Mus musculus Ranbp9 (Ran-binding protein 9)

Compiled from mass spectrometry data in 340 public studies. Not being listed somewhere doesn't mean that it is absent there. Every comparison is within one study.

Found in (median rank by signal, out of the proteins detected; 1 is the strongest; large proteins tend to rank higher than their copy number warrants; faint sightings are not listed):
• saliva	#310 of 2700 (1 study)
• round spermatids	#1400 of 6100 (2 studies, 1200 to 1600)
• muscle stem cells	#1500 of 6900 (1 study)
• activated CD4+ T cells	#1300 of 4600 (2 studies, 1100 to 1500)
• NSC-34 cells	#1600 of 6300 (1 study)
• cortical astrocytes	#1600 of 6500 (1 study)
• C2C12 cells	#1600 of 6100 (2 studies, 810 to 2400)
• Hepa 1-6 cells	#1700 of 6100 (2 studies, 1200 to 2200)
• hepatoma cells	#2000 of 8600 (1 study)
• MutuDC cells	#1700 of 6400 (1 study)
• ovary	#1900 of 7900 (1 study)
• late 1-cell embryo	#1600 of 5200 (2 studies, 1500 to 1700)
• neural stem cells	#1800 of 6500 (2 studies, 1700 to 2000)
• dentate gyrus	#1700 of 4700 (1 study)
• late 2-cell embryo	#1800 of 5200 (2 studies, 1600 to 2000)
• spermatogonia	#2000 of 5900 (2 studies, 1800 to 2300)
• N9 microglia	#2200 of 6300 (1 study)
• embryo	#2000 of 5400 (2 studies, 1700 to 2400)
• MII oocytes	#2000 of 5200 (2 studies)
• Ba/F3 cells	#2100 of 5300 (2 studies)
• CGR8 cells	#2200 of 6000 (1 study)
• retina	#2400 of 7300 (3 studies, 750 to 3400)
• blood myeloid cells	#2200 of 6000 (1 study)
• 1-cell embryo	#1400 of 2500 (1 study)
• full-grown oocytes	#1700 of 3400 (1 study)
• testis	#2400 of 6600 (6 studies, 1500 to 3400)
• spinal cord stem cell cultures	#2000 of 4900 (1 study)
• cytotoxic T cells	#2400 of 6600 (5 studies, 2300 to 2800)
• retinal progenitor cells	#2000 of 4700 (1 study)
• neuroblastoma tumor	#2700 of 8200 (2 studies, 2600 to 2800)
• tendon	#1400 of 2300 (1 study)
• MH22a cells	#2400 of 6300 (1 study)
• bone marrow inflammatory monocytes	#2500 of 6700 (1 study)
• morula	#2000 of 4300 (2 studies, 1100 to 2900)
• blood progenitor cells	#2800 of 8300 (1 study)
• CD8+ T cells	#2500 of 6700 (12 studies, middle half 2400 to 3100)
• lung adenocarcinoma cells	#2300 of 5500 (1 study)
• hippocampal neurons	#2700 of 7300 (2 studies, 2400 to 2900)
• activated T cells	#1500 of 2300 (1 study)
• Th2 cells	#2700 of 7200 (2 studies, 2400 to 3000)
• midbrain	#2300 of 5100 (1 study)
• posterior presomitic mesoderm	#2700 of 7400 (1 study)
• astrocytes	#2700 of 6800 (2 studies, 1900 to 3400)
• lung tumor	#2100 of 4400 (1 study)
• lung fibroblasts	#2700 of 7100 (1 study)
• naive CD4+ T cells	#2100 of 4200 (2 studies, 2000 to 2200)
• somites	#2800 of 7500 (1 study)
• prefrontal cortex	#2400 of 5600 (4 studies, 1800 to 3500)
• AML cells	#2500 of 5600 (1 study)
• T cells	#2700 of 6800 (2 studies)
• Th17 cells	#2200 of 4600 (2 studies, 1900 to 2600)
• anterior presomitic mesoderm	#2900 of 7500 (1 study)
• cardiac outflow tract	#2600 of 6200 (1 study)
• cortical neurons (Mus musculus with West Nile virus)	#2300 of 4800 (1 study)
• induced regulatory T cells	#2100 of 3800 (1 study)
• spermatocytes	#2900 of 7000 (1 study)
• hippocampus	#2500 of 5500 (19 studies, middle half 2200 to 3100)
• activated B cells	#3000 of 7800 (2 studies, 2900 to 3200)
• B16-F10 cells	#3000 of 7400 (1 study)
• olfactory bulb	#2500 of 5200 (2 studies, 2400 to 2600)
• spleen T cells	#2000 of 3300 (1 study)
• head	#2600 of 5800 (1 study)
• naive CD8+ T cells	#2300 of 4300 (1 study)
• tenocytes	#2800 of 6200 (1 study)
• jejunum	#3100 of 7600 (2 studies, 2200 to 3900)
• podocytes	#3000 of 7400 (1 study)
• blastocyst	#2500 of 5100 (2 studies, 2200 to 2900)
• BV-2 cells	#2800 of 6200 (3 studies, 1700 to 3100)
• cerebral cortex	#2900 of 6700 (6 studies, 2300 to 3800)
• primary neurons	#3500 of 9200 (1 study)
• cultured microglia	#3000 of 7000 (1 study)
• corpus callosum	#2600 of 5100 (2 studies, 2300 to 2900)
• spinal cord macrophages	#3300 of 8400 (1 study)
• bone marrow neutrophils	#2400 of 4000 (3 studies, 1900 to 2400)
• neocortex	#2700 of 5100 (1 study)
• bone marrow pro/pre-B cells	#2400 of 4200 (1 study)
• lineage-negative bone marrow cells	#2400 of 4000 (1 study)
• cerebellum	#3100 of 6700 (4 studies, 2700 to 3900)
• CD4+ T cells	#3000 of 6600 (6 studies, 2400 to 3900)
• bone marrow monocytes	#2400 of 4100 (1 study)
• nucleus accumbens	#2800 of 5400 (1 study)
• peritoneal macrophages	#3200 of 6800 (1 study)
• macrophages	#2900 of 5500 (2 studies, 2500 to 3200)
• pancreatic cancer organoids	#2800 of 5100 (1 study)
• brain	#3000 of 6000 (26 studies, middle half 2500 to 3700)
• MEF cells	#2800 of 5100 (1 study)
• thalamus	#3700 of 8800 (1 study)
• spinal cord neural stem cells	#2900 of 5400 (1 study)
• NIH-3T3 cells	#3300 of 6800 (3 studies, 2900 to 3900)
• natural killer cells	#2700 of 4600 (1 study)
• lymph node T cells	#3300 of 7000 (1 study)
• Hoxb8-derived neutrophils	#2500 of 3900 (1 study)
• embryonic fibroblasts	#3200 of 6500 (18 studies, middle half 2800 to 3700)
• γδT17 cells	#3100 of 6100 (1 study)
• ML-1 cells	#3400 of 7000 (1 study)
• thymus	#3600 of 7800 (3 studies, 2000 to 3700)
• microglia	#3400 of 7000 (5 studies, 2300 to 5300)
• embryonic stem cells	#3000 of 5300 (19 studies, middle half 2600 to 3200)
• forebrain excitatory neurons	#2800 of 4700 (1 study)
• RAW264.7 cells	#3000 of 5500 (2 studies, 1900 to 4100)
• oocytes	#2500 of 3700 (3 studies, 1900 to 3300)
• IMG microglial cells	#3600 of 7700 (2 studies, 3300 to 3900)
• embryonic cerebral cortex	#3200 of 6200 (2 studies, 3000 to 3400)
• B16 cells	#3100 of 5600 (1 study)
• mast cells	#3400 of 6600 (1 study)
• bone marrow-derived macrophages	#3300 of 6300 (5 studies, 2300 to 3700)
• GT1-7 cells	#2500 of 3700 (1 study)
• pericytes	#2900 of 5000 (1 study)
• cortical neurons	#3100 of 5500 (7 studies, 2200 to 3800)
• heart	#2900 of 4900 (3 studies, 2600 to 4200)
• small intestine	#3500 of 6900 (1 study)
• T-cell blasts	#2700 of 4100 (1 study)
• femur	#3300 of 6200 (1 study)
• gonadal white adipocytes	#3700 of 7600 (1 study)
• striatum	#3300 of 6100 (6 studies, 2200 to 4600)
• preosteoclasts	#3200 of 5600 (1 study)
• forebrain	#3700 of 7600 (1 study)
• immortalized bone marrow-derived macrophages	#3100 of 5400 (2 studies, 2400 to 3900)
• small cell lung cancer cells	#3300 of 5700 (1 study)
• Neuro-2a cells	#3700 of 7200 (2 studies, 2200 to 5300)
• immortalized macrophages	#3100 of 4900 (1 study)
• cortical GFP-negative cells	#3000 of 4700 (1 study)
• dorsal root ganglion	#4100 of 8800 (2 studies, 4000 to 4200)
• cortical cultures (Mus musculus with Human alphaherpesvirus 1)	#2800 of 4100 (1 study)
• pluripotent stem cells	#3700 of 7000 (1 study)
• iKras PDAC cells	#3100 of 5100 (1 study)
• forearm bone	#3500 of 6400 (1 study)
• glomeruli	#4300 of 9700 (1 study)
• nucleus pulposus	#2900 of 4300 (1 study)
• CLU177 cells	#2800 of 4100 (1 study)
• hematopoietic progenitor cells	#3600 of 6600 (1 study)
• pelvis	#3500 of 6100 (1 study)
• brain endothelial cells	#3300 of 5500 (1 study)
• gastruloids	#3200 of 5000 (1 study)
• fibroblasts	#3600 of 6400 (2 studies, 3100 to 4100)
• B cells	#3800 of 7000 (2 studies, 3500 to 4000)
• sciatic nerve	#3800 of 7000 (3 studies, 2800 to 4500)
• primary myoblasts	#3200 of 5000 (2 studies, 2700 to 3700)
• LLC cells	#3300 of 5500 (1 study)
• liver-recruited macrophages	#3100 of 4600 (1 study)
• J774A.1 cells	#3500 of 5900 (1 study)
• mIMCD-3 cells	#3300 of 5100 (2 studies, 3000 to 3600)
• peritoneal mast cells	#3200 of 4700 (1 study)
• Paneth cells (Mus musculus with Salmonella enterica)	#3100 of 4600 (1 study)
• paw skin	#3900 of 6900 (2 studies, 3500 to 4200)
• lung	#4200 of 8200 (6 studies, 3000 to 5100)
• spleen B cells	#3600 of 5900 (2 studies, 3300 to 3900)
• LM3 cells	#3600 of 5800 (1 study)
• MIN6 cells	#4300 of 8300 (1 study)
• bone marrow	#4100 of 7600 (2 studies, 3900 to 4400)
• hypothalamus	#4000 of 7100 (3 studies, 3900 to 4700)
• Hoxb8 progenitor cells	#3300 of 4800 (1 study)
• splenic red pulp macrophages	#3800 of 6400 (1 study)
• neural retina	#3800 of 6200 (2 studies, 3000 to 4500)
• cortex	#3900 of 6700 (1 study)
• spleen	#4200 of 7800 (8 studies, middle half 3800 to 4600)
• calvarial osteoblasts	#3300 of 4800 (1 study)
• adipose tissue	#3900 of 6500 (1 study)
• mini-oocytes	#3800 of 6000 (1 study)
• pancreatic epithelial cells	#3600 of 5400 (1 study)
• diaphragm	#3800 of 6100 (1 study)
• hippocampal graft (Homo sapiens with Mus musculus)	#4300 of 7600 (1 study)
• large intestine	#4300 of 7300 (1 study)
• kidney	#3900 of 6000 (7 studies, 2900 to 5600)
• E0771 cells	#3900 of 6000 (1 study)
• colon	#4900 of 9400 (2 studies, 4500 to 5300)
• glomerulus	#4000 of 6200 (2 studies, 3700 to 4300)
• brown adipose tissue	#4100 of 6600 (2 studies, 3400 to 4900)
• pancreatic islets	#4700 of 8500 (2 studies, 3900 to 5600)
• liver sinusoidal endothelial cells	#4200 of 6500 (1 study)
• gonadal adipose tissue	#4200 of 6400 (1 study)
• liver	#4300 of 6600 (15 studies, middle half 3900 to 4900)
• visceral adipose tissue	#5000 of 8700 (1 study)
• subcutaneous adipose tissue	#5000 of 8700 (1 study)
• intestinal epithelial cells	#4600 of 7300 (1 study)
• kidney glomerulus	#5100 of 8800 (1 study)
• pancreatic cancer cells	#4600 of 7100 (1 study)
• colon epithelial cells	#4600 of 6800 (3 studies, 2400 to 4800)
• embryo head	#4800 of 7400 (1 study)
• intestine	#5200 of 7800 (2 studies, 5000 to 5500)
• stomach	#5200 of 7700 (2 studies, 4600 to 5800)
• thoracic aorta	#5300 of 7900 (1 study)

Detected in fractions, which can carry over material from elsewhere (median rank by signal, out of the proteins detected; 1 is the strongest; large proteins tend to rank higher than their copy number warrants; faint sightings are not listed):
• C2C12 cells, nucleus	#640 of 5800 (1 study)
• bone marrow, cytoplasm	#1800 of 7300 (1 study)
• brain microvessels, microvascular fragments	#2600 of 9100 (1 study)

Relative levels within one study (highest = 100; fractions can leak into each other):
• late 1-cell embryo 100, MII oocytes 85, late 2-cell embryo 82, 4-cell embryo 58, down to 8-cell embryo 45
• brain 100, liver 62, kidney 58
• fractions of 4T1 cells: small extracellular vesicles 100, 2800 g pellet 45, large extracellular vesicles 41, blebbisomes 35, down to motile vesicles 8

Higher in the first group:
• LPS + IL-4 stimulation vs naive, in primary B cells from mouse lymph nodes, activated in culture: 4.2x (n=3)
• anti-CD40 + IL-4 (40 h) vs naive, in B cells purified from lymph nodes of adult C57BL/6 mice: 2.3x (n=3)
• anti-IgM (40 h) vs naive, in B cells purified from lymph nodes of adult C57BL/6 mice: 3.2x (n=3)
• anti-IgM + anti-CD40 (40 h) vs naive, in B cells purified from lymph nodes of adult C57BL/6 mice: 2.9x (n=3)
• anti-IgM + anti-CD40 + IL-4 (40 h) vs naive, in B cells purified from lymph nodes of adult C57BL/6 mice: 2.8x (n=3)
• anti-IgM + IL-4 (40 h) vs naive, in B cells purified from lymph nodes of adult C57BL/6 mice: 2.6x (n=3)
• DSS colitis day 10 vs healthy, in decellularized extracellular matrix of colon from mice: 1.9x (n=5)
• day 4 neutrophils vs day 0 progenitors, control cells, in neutrophils differentiated from mouse Hoxb8 cells for 4 days vs mouse Hoxb8 cell-derived progenitors, before differentiation: 1.7x (n=3)
• young plasma sEV injection vs PBS injection, in kidney of 21-month-old male C57BL/6J mice: 1.6x (n=4)
• hepatocyte-specific Atg7 knockout vs control, in cytoplasmic fraction of livers from 3-month-old C57BL/6 mice: 2.1x
• hepatocyte Atg7 knockout with p62 S351A vs control, in cytoplasmic fraction of livers from 3-month-old C57BL/6 mice: 1.6x
• 4F mini-oocytes (day 21) vs in vivo fully grown oocytes, in oocyte-like cells (mini-oocytes) induced in culture from mouse embryonic stem cells vs fully grown oocytes collected from ovaries of mice: 3.6x (n=3)
• 24 h activation with anti-CD3/CD28 vs resting, young mice, in naive CD4+ T cells purified from spleens of mice: 2x (n=3)
• postnatal day 5 vs day 2, in oocytes isolated from mouse ovaries: 2.4x (n=6)
• Ube2h conditional knockout (Vav1-Cre) vs wild type, in sorted blood reticulocytes of mice: 4.6x (n=3)
• zygotene vs leptotene spermatocytes, in sorted male germ cells from mouse testis: 1.6x (n=3)
• early pachytene vs zygotene spermatocytes, in sorted male germ cells from mouse testis: 1.6x (n=3)

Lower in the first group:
• Compound 27 Elovl1 inhibitor (7 days) vs vehicle, in membrane fraction of bone marrow cells from INR leukemic mice co-cultured with bone marrow endothelial cells: 1.7x (n=3)
• leukemia with heterozygous mutant IL7R vs control pro/pre-B cells, in sorted CD45-intermediate B220-intermediate IgM-negative pro- and pre-B cell precursors from bone marrow of mice: 1.8x (n=3)
• leukemia with homozygous mutant IL7R vs control pro/pre-B cells, in sorted CD45-intermediate B220-intermediate IgM-negative pro- and pre-B cell precursors from bone marrow of mice: 1.7x (n=3)
• CYLD-deficient vs wild-type, day 4 of reprogramming, in mouse embryonic fibroblasts and early iPSC colonies during reprogramming with Yamanaka factors: 1.6x (n=3)
• cycloheximide (9 h) vs untreated (9 h), in cultured early preimplantation embryos of mice: 2.1x (n=2)
• 96 h vs 0 h, in mouse embryonic stem cell-derived gastruloids: 1.6x (n=3)
• 120 h vs 0 h, in mouse embryonic stem cell-derived gastruloids: 1.5x (n=3)
• p62 T352A knock-in vs p62 wild type, both with hepatocyte Atg7 knockout, in cytoplasmic fraction of livers from 3-month-old C57BL/6 mice: 2x
• osmotic stress (sucrose 450 mosm/L, 24 h) vs control medium, both mock transfected, in mouse embryonic fibroblast (MEF) cells: 2.7x (n=5)
• postnatal day 15 vs day 10, in oocytes isolated from mouse ovaries: 2.7x (n=6)
• IFN-γ and LPS (24 h) vs untreated, in mouse RAW264.7 macrophage cell line: 2.5x (n=3, technical repeats)

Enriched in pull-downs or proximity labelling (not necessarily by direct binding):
• FLAG-C18ORF25 pull-down vs FLAG-GFP alone, basal state, in anti-FLAG pull-downs from mouse C2C12 myotubes expressing FLAG-C18ORF25 vs anti-FLAG pull-downs from mouse C2C12 myotubes expressing FLAG-GFP: 2.6x (n=4)
• IRSp53-GFP pull-down vs GFP alone, both untreated, in anti-GFP pull-downs from mouse CAD cells: 260x (n=5)
• KLF5 antibody pull-down vs IgG control, in anti-KLF5 and control IgG immunoprecipitations from mouse E14 embryonic stem cells: 16x (n=3)
• anti-α1 IP vs anti-Gria2/3 control IP, in immunoprecipitates from mouse hippocampus extract: 2.2x (n=4)
• KLF5 antibody pull-down vs IgG control, in anti-KLF5 and control IgG immunoprecipitations from mouse trophoblast stem cells: 4.8x (n=3)

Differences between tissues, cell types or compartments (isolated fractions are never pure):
• MoVes vs small EVs, in extracellular vesicles from mouse 4T1 breast cancer cells: 11x lower (n=3)
• MoVes vs large EVs, in extracellular vesicles from mouse 4T1 breast cancer cells: 5.7x lower (n=3)
• isolated brain endothelial cells vs full brain tissue, in Mus musculus: 1.6x lower (n=4)
• kidney vs brain, in Mus musculus: 1.8x lower (n=2)
• liver vs brain, in Mus musculus: 1.6x lower (n=2)
• nucleus vs cytosol, in mouse neural stem cells: 1.6x lower (n=4)
• exosomes vs parental cell lysate, in Mus musculus T-cell blasts: 2.4x lower (n=3)
• thymus vs spleen, in Mus musculus: 1.6x higher (n=3)

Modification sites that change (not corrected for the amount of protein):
• S402 phosphorylation (P69566): insulin (100 nM, 10 min) vs no insulin, in control cells, in mouse 3T3-L1 adipocytes differentiated in culture: 5.7x higher (n=6)
• S402 phosphorylation (P69566): insulin (100 nM, 10 min) vs no insulin, in dexamethasone-treated cells, in mouse 3T3-L1 adipocytes differentiated in culture: 4x higher (n=4)
• S402 phosphorylation (P69566): chronic insulin vs untreated, both insulin-stimulated, in mouse 3T3-L1 adipocytes differentiated in culture: 3.2x lower (n=4)
• S402 phosphorylation (P69566): dexamethasone vs untreated, both unstimulated, in mouse 3T3-L1 adipocytes differentiated in culture: 3.2x higher (n=4)
• S408 phosphorylation (P69566): Ybx1 shRNA knockdown vs non-targeting shRNA, in mouse Ba/F3 pro-B cells expressing JAK2 V617F: 1.8x lower (n=4)
• S410 phosphorylation (P69566): JAK2 V617F vs wild-type JAK2, both untreated, in mouse Ba/F3 pro-B cells expressing JAK2: 2.3x higher (n=4)
• S412 phosphorylation (P69566): 72 h of epiblast-like cell induction vs untreated, in mouse embryonic stem cells (E14TG2a) differentiated towards epiblast-like cells: 2.4x higher (n=4)
• S421 phosphorylation (P69566): dexamethasone vs untreated, both unstimulated, in mouse 3T3-L1 adipocytes differentiated in culture: 1.7x higher (n=4)